Sarkosyl-insoluble nuclear fraction from unstressed human H1299 lung carcinoma cells (rows 1–166 of 3332)

Human H1299 large-cell lung carcinoma cells were grown without stress. Nuclei were enriched, sonicated, and the material pelleting at 15,000 g was extracted with N-lauroylsarcosine. The detergent-insoluble pellet was then analysed. This is the fraction that, after proteasome inhibition with MG132, holds nucleolus-related nuclear inclusions, so this sample is the unstressed baseline of that fraction.

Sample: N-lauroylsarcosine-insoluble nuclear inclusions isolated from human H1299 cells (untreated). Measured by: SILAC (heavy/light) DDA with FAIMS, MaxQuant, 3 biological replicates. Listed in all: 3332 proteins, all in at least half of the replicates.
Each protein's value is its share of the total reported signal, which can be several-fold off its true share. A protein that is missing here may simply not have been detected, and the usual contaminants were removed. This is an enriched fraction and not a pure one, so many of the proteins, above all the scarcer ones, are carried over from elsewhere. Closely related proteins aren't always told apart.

  VIM Vimentin — 22%, usual location: cytoplasm and cytoskeleton
  PLEC Plectin — 4.9%, usual location: cytoplasm and cytoskeleton
  H4C1 Histone H4 — 4%, usual location: nucleus and chromosome
  H2AX/H2AC1 Histone H2AX — 2.8%, usual location: nucleus and chromosome
  ACTB/ACTG1 Actin, cytoplasmic 1 — 2%, usual location: cytoplasm and cytoskeleton
  H2BC13/H2BC14/H2BC15/… Histone H2B type 1-L — 2%, usual location: nucleus and chromosome
  HNRNPM Heterogeneous nuclear ribonucleoprotein M — 1.3%, usual location: nucleus and nucleolus
  GTPBP4 GTP-binding protein 4 — 1.1%, usual location: nucleus and nucleolus
  RPL12 Large ribosomal subunit protein uL11 — 1.1%, usual location: cytoplasm
  LGALS1 Galectin-1 — 1.1%, usual location: secreted and extracellular space
  RPL3 Large ribosomal subunit protein uL3 — 1%, usual location: nucleus and nucleolus
  HSP90AB1 Heat shock protein HSP 90-beta — 0.94%, usual location: cytoplasm and melanosome
  FASN Fatty acid synthase — 0.93%, usual location: cytoplasm and melanosome
  DHX9 ATP-dependent RNA helicase A — 0.79%, usual location: nucleus and nucleoplasm
  RRP9 U3 small nucleolar RNA-interacting protein 2 — 0.76%, usual location: nucleus and nucleolus
  EEF1A1P5/EEF1A1 Putative elongation factor 1-alpha-like 3 — 0.74%, usual location: cytoplasm
  RPL6 Large ribosomal subunit protein eL6 — 0.73%, usual location: cytoplasm and cytosol
  TUBA1A/TUBA1B Tubulin alpha-1A chain — 0.72%, usual location: cytoplasm and cytoskeleton
  KRT18 Keratin, type I cytoskeletal 18 — 0.71%, usual location: nucleus and cytoplasm
  H1-4/H1-2/H1-1 Histone H1.4 — 0.69%, usual location: nucleus and chromosome
  RPL7 Large ribosomal subunit protein uL30 — 0.65%, usual location: cytoplasm
  NPM1 Nucleophosmin — 0.65%, usual location: nucleus and nucleolus
  PRDX3 Thioredoxin-dependent peroxide reductase, mitochondrial — 0.64%, usual location: mitochondrion and cytoplasm
  HNRNPU Heterogeneous nuclear ribonucleoprotein U — 0.61%, usual location: nucleus and chromosome
  RPL4 Large ribosomal subunit protein uL4 — 0.59%, usual location: cytoplasm
  H3C15/H3-4/H3-3A/… Histone H3.2 — 0.56%, usual location: nucleus and chromosome
  KRT8 Keratin, type II cytoskeletal 8 — 0.56%, usual location: cytoplasm and nucleus
  RPL8 Large ribosomal subunit protein uL2 — 0.54%, usual location: cytoplasm
  HNRNPUL1 Heterogeneous nuclear ribonucleoprotein U-like protein 1 — 0.52%, usual location: nucleus
  EIF4A3 Eukaryotic initiation factor 4A-III — 0.5%, usual location: nucleus and cytoplasm
  NT5E 5'-nucleotidase — 0.46%, usual location: cell membrane
  PRKDC DNA-dependent protein kinase catalytic subunit — 0.45%, usual location: nucleus and nucleolus
  UBC Polyubiquitin-C — 0.44%, usual location: cytoplasm and nucleus
  HNRNPA2B1 Heterogeneous nuclear ribonucleoproteins A2/B1 — 0.41%, usual location: nucleus and nucleoplasm
  LMNA Prelamin-A/C — 0.41%, usual location: nucleus and nucleoplasm
  RPL15 Large ribosomal subunit protein eL15 — 0.4%, usual location: cytoplasm
  STOM Stomatin — 0.37%, usual location: cell membrane and cytoplasm
  RBMX RNA-binding motif protein, X chromosome — 0.37%, usual location: nucleus
  PDCD11 Protein RRP5 homolog — 0.35%, usual location: nucleus and nucleolus
  RBM14 RNA-binding protein 14 — 0.35%, usual location: nucleus and nucleolus
  NONO Non-POU domain-containing octamer-binding protein — 0.35%, usual location: nucleus and nucleolus
  RPL27 Large ribosomal subunit protein eL27 — 0.33%, usual location: cytoplasm and cytosol
  NOP56 Nucleolar protein 56 — 0.33%, usual location: nucleus and nucleolus
  HSPA1B/HSPA1A Heat shock 70 kDa protein 1B — 0.32%, usual location: cytoplasm and cytoskeleton
  TUBB Tubulin beta chain — 0.29%, usual location: cytoplasm and cytoskeleton
  HSPA8 Heat shock cognate 71 kDa protein — 0.29%, usual location: cytoplasm and melanosome
  RPL23 Large ribosomal subunit protein uL14 — 0.28%, usual location: cytoplasm
  NCL Nucleolin — 0.27%, usual location: nucleus and nucleolus
  CLTC Clathrin heavy chain 1 — 0.27%, usual location: cytoplasmic vesicle membrane and membrane
  H1-5 Histone H1.5 — 0.27%, usual location: nucleus and chromosome
  DYNC1H1 Cytoplasmic dynein 1 heavy chain 1 — 0.26%, usual location: cytoplasm and cytoskeleton
  DDX3X ATP-dependent RNA helicase DDX3X — 0.26%, usual location: cell membrane and nucleus
  DDX21 Nucleolar RNA helicase 2 — 0.25%, usual location: nucleus and nucleolus
  TUFM Elongation factor Tu, mitochondrial — 0.25%, usual location: mitochondrion
  EIF4A1 Eukaryotic initiation factor 4A-I — 0.24%, usual location: cytoplasm and perinuclear region
  FLNC Filamin-C — 0.23%, usual location: cytoplasm and membrane
  CSE1L Exportin-2 — 0.23%, usual location: cytoplasm and nucleus
  HSP90AA1 Heat shock protein HSP 90-alpha — 0.23%, usual location: nucleus and cytoplasm
  RPL13 Large ribosomal subunit protein eL13 — 0.23%, usual location: cytoplasm
  TOP1 DNA topoisomerase 1 — 0.23%, usual location: nucleus and nucleolus
  RACGAP1 Rac GTPase-activating protein 1 — 0.23%, usual location: nucleus and cytoplasm
  NAT10 RNA cytidine acetyltransferase — 0.22%, usual location: nucleus and nucleolus
  NOP2 28S rRNA (cytosine(4447)-C(5))-methyltransferase — 0.22%, usual location: nucleus and nucleolus
  EEF2 Elongation factor 2 — 0.22%, usual location: cytoplasm and nucleus
  RPL23A Large ribosomal subunit protein uL23 — 0.21%, usual location: cytoplasm and nucleus
  FBL rRNA 2'-O-methyltransferase fibrillarin — 0.21%, usual location: nucleus and nucleolus
  EIF6 Eukaryotic translation initiation factor 6 — 0.21%, usual location: cytoplasm and nucleus
  YWHAZ 14-3-3 protein zeta/delta — 0.21%, usual location: cytoplasm and melanosome
  IGF2BP3 Insulin-like growth factor 2 mRNA-binding protein 3 — 0.21%, usual location: nucleus and cytoplasm
  FTSJ3 pre-rRNA 2'-O-ribose RNA methyltransferase FTSJ3 — 0.21%, usual location: nucleus and nucleolus
  UTP20 Small subunit processome component 20 homolog — 0.2%, usual location: nucleus and nucleolus
  HSPA9 Stress-70 protein, mitochondrial — 0.2%, usual location: mitochondrion and nucleus
  ACTN4 Alpha-actinin-4 — 0.19%, usual location: nucleus and cytoplasm
  MAGOHB Protein mago nashi homolog 2 — 0.19%, usual location: nucleus
  HEATR1 HEAT repeat-containing protein 1 — 0.19%, usual location: nucleus and nucleolus
  RPS16 Small ribosomal subunit protein uS9 — 0.19%, usual location: cytoplasm and nucleus
  RPS9 Small ribosomal subunit protein uS4 — 0.19%, usual location: cytoplasm and nucleus
  MATR3 Matrin-3 — 0.18%, usual location: nucleus
  DDX5 Probable ATP-dependent RNA helicase DDX5 — 0.18%, usual location: nucleus and nucleolus
  RSL1D1 Ribosomal L1 domain-containing protein 1 — 0.18%, usual location: nucleus and nucleolus
  RPL24 Large ribosomal subunit protein eL24 — 0.18%, usual location: cytoplasm
  RPL34 Large ribosomal subunit protein eL34 — 0.18%, usual location: cytoplasm and cytosol
  KIF23 Kinesin-like protein KIF23 — 0.18%, usual location: nucleus and cytoplasm
  RELA Transcription factor p65 — 0.17%, usual location: nucleus and cytoplasm
  RPL22 Large ribosomal subunit protein eL22 — 0.17%, usual location: cytoplasm
  PRPF8 Pre-mRNA-processing-splicing factor 8 — 0.17%, usual location: nucleus
  RBM8A RNA-binding protein 8A — 0.17%, usual location: nucleus and cytoplasm
  PKM Pyruvate kinase PKM — 0.17%, usual location: cytoplasm and nucleus
  HNRNPA1/HNRNPA1L3/HNRNPA1L2 Heterogeneous nuclear ribonucleoprotein A1 — 0.17%, usual location: nucleus and cytoplasm
  RPS6 Small ribosomal subunit protein eS6 — 0.17%, usual location: cytoplasm and nucleus
  CAV1 Caveolin-1 — 0.17%, usual location: Golgi and cell membrane
  RPL7A Large ribosomal subunit protein eL8 — 0.16%, usual location: cytoplasm
  RPL27A Large ribosomal subunit protein uL15 — 0.16%, usual location: cytoplasm
  ENO1 Alpha-enolase — 0.16%, usual location: cytoplasm and cell membrane
  PHB2 Prohibitin-2 — 0.16%, usual location: mitochondrion and cytoplasm
  HNRNPH1 Heterogeneous nuclear ribonucleoprotein H — 0.16%, usual location: nucleus and nucleoplasm
  RPL35A Large ribosomal subunit protein eL33 — 0.15%, usual location: cytoplasm
  RPS4X Small ribosomal subunit protein eS4, X isoform — 0.15%, usual location: cytoplasm and nucleus
  MYH9 Myosin-9 — 0.15%, usual location: cytoplasm and cytoskeleton
  SLC25A5 ADP/ATP translocase 2 — 0.15%, usual location: mitochondrion and membrane
  DKC1 H/ACA ribonucleoprotein complex subunit DKC1 — 0.15%, usual location: nucleus and nucleolus
  UPF1 Regulator of nonsense transcripts 1 — 0.15%, usual location: cytoplasm and p-body
  NOP58 Nucleolar protein 58 — 0.15%, usual location: nucleus and nucleolus
  COPA Coatomer subunit alpha — 0.15%, usual location: cytoplasm and Golgi
  RPL19 Large ribosomal subunit protein eL19 — 0.15%, usual location: cytoplasm
  HSPD1 60 kDa heat shock protein, mitochondrial — 0.15%, usual location: mitochondrion
  PRDX1 Peroxiredoxin-1 — 0.14%, usual location: cytoplasm and melanosome
  HSPA6 Heat shock 70 kDa protein 6 — 0.14%
  NIN Ninein — 0.14%, usual location: cytoplasm and cytoskeleton
  IGF2BP1 Insulin-like growth factor 2 mRNA-binding protein 1 — 0.14%, usual location: nucleus and cytoplasm
  DDX27 Probable ATP-dependent RNA helicase DDX27 — 0.13%, usual location: nucleus and nucleolus
  DHX30 ATP-dependent RNA helicase DHX30 — 0.13%, usual location: cytoplasm and mitochondrion
  ATP5F1B ATP synthase F(1) complex subunit beta, mitochondrial — 0.13%, usual location: mitochondrion
  ILF3 Interleukin enhancer-binding factor 3 — 0.13%, usual location: nucleus and nucleolus
  GNL3 Guanine nucleotide-binding protein-like 3 — 0.12%, usual location: nucleus and nucleolus
  INA Alpha-internexin — 0.12%
  ATP5F1A ATP synthase F(1) complex subunit alpha, mitochondrial — 0.12%, usual location: mitochondrion and cell membrane
  RPL17 Large ribosomal subunit protein uL22 — 0.12%, usual location: cytoplasm
  RBM12B RNA-binding protein 12B — 0.12%
  VDAC2 Non-selective voltage-gated ion channel VDAC2 — 0.11%, usual location: mitochondrion and membrane
  HMGA1 High mobility group protein HMG-I/HMG-Y — 0.11%, usual location: nucleus and chromosome
  SNU13 NHP2-like protein 1 — 0.11%, usual location: nucleus and nucleolus
  MSN Moesin — 0.11%, usual location: cell membrane and cytoplasm
  GAPDH Glyceraldehyde-3-phosphate dehydrogenase — 0.11%, usual location: cytoplasm and cytosol
  HNRNPH3 Heterogeneous nuclear ribonucleoprotein H3 — 0.11%, usual location: nucleus
  BAZ1B Tyrosine-protein kinase BAZ1B — 0.11%, usual location: nucleus
  CEP152 Centrosomal protein of 152 kDa — 0.11%, usual location: cytoplasm and cytoskeleton
  CDK1 Cyclin-dependent kinase 1 — 0.11%, usual location: nucleus and cytoplasm
  PCNT Pericentrin — 0.11%, usual location: cytoplasm and cytoskeleton
  SUPT16H FACT complex subunit SPT16 — 0.11%, usual location: nucleus and chromosome
  HNRNPL Heterogeneous nuclear ribonucleoprotein L — 0.1%, usual location: nucleus and nucleoplasm
  BMS1 Ribosome biogenesis protein BMS1 homolog — 0.1%, usual location: nucleus and nucleolus
  PSMB1 Proteasome subunit beta type-1 — 0.1%, usual location: cytoplasm and nucleus
  SYNCRIP Heterogeneous nuclear ribonucleoprotein Q — 0.1%, usual location: cytoplasm and microsome
  NSA2 Ribosome biogenesis protein NSA2 homolog — 0.097%, usual location: nucleus and nucleolus
  SON Protein SON — 0.097%, usual location: nucleus
  NOL10 Nucleolar protein 10 — 0.095%, usual location: nucleus and nucleolus
  SFPQ Splicing factor, proline- and glutamine-rich — 0.095%, usual location: nucleus and cytoplasm
  RPL21 Large ribosomal subunit protein eL21 — 0.094%, usual location: cytoplasm and cytosol
  RPL18 Large ribosomal subunit protein eL18 — 0.094%, usual location: cytoplasm and cytosol
  RPS8 Small ribosomal subunit protein eS8 — 0.094%, usual location: cytoplasm and membrane
  RPS3A Small ribosomal subunit protein eS1 — 0.093%, usual location: cytoplasm and nucleus
  LRPPRC Leucine-rich PPR motif-containing protein, mitochondrial — 0.092%, usual location: mitochondrion and nucleus
  IQGAP1 Ras GTPase-activating-like protein IQGAP1 — 0.091%, usual location: cell membrane and nucleus
  RPL5 Large ribosomal subunit protein uL18 — 0.091%, usual location: cytoplasm and nucleus
  PARP1 Poly [ADP-ribose] polymerase 1 — 0.089%, usual location: chromosome and nucleus
  NOC3L Nucleolar complex protein 3 homolog — 0.089%, usual location: nucleus and nucleolus
  RRP12 RRP12-like protein — 0.089%, usual location: nucleus and nucleolus
  FXR1 RNA-binding protein FXR1 — 0.089%, usual location: cytoplasm and cytoplasmic ribonucleoprotein granule
  HNRNPC/HNRNPCL3/HNRNPCL4/… Heterogeneous nuclear ribonucleoproteins C1/C2 — 0.088%, usual location: nucleus
  MCM7 DNA replication licensing factor MCM7 — 0.087%, usual location: nucleus and chromosome
  RPS3 Small ribosomal subunit protein uS3 — 0.087%, usual location: cytoplasm and nucleus
  MYBBP1A Myb-binding protein 1A — 0.086%, usual location: cytoplasm and nucleus
  PES1 Pescadillo homolog — 0.084%, usual location: nucleus and nucleolus
  DSP Desmoplakin — 0.084%, usual location: cell junction and desmosome
  H2BC26/H2BC21/H2BC3/… Histone H2B type 3-B — 0.084%, usual location: nucleus and chromosome
  H2AZ2/H2AZ1 Histone H2A.V — 0.082%, usual location: nucleus and chromosome
  FLNA Filamin-A — 0.082%, usual location: cytoplasm and cell cortex
  RPL11 Large ribosomal subunit protein uL5 — 0.082%, usual location: nucleus and nucleolus
  RALY RNA-binding protein Raly — 0.081%, usual location: nucleus
  HNRNPA3 Heterogeneous nuclear ribonucleoprotein A3 — 0.081%, usual location: nucleus
  RACK1 Small ribosomal subunit protein RACK1 — 0.081%, usual location: cell membrane and cytoplasm
  SQSTM1 Sequestosome-1 — 0.08%, usual location: cytoplasmic vesicle and autophagosome
  SNRNP200 U5 small nuclear ribonucleoprotein 200 kDa helicase — 0.079%, usual location: nucleus
  MYOF Myoferlin — 0.079%, usual location: cell membrane and nucleus
  RPS11 Small ribosomal subunit protein uS17 — 0.079%, usual location: cytoplasm and nucleus

Vimentin and plectin lead the list, which fits intermediate filaments and their linkers resisting sarkosyl extraction. Histones, ribosomal proteins and nucleolar factors such as GTPBP4, RRP9, NOP56, PDCD11 and nucleophosmin are also prominent. This is a crude insoluble fraction rather than purified inclusions: cytoskeletal and membrane proteins such as NT5E and stomatin are carried along. Values are each protein's share of the total signal in the sample, not absolute amounts.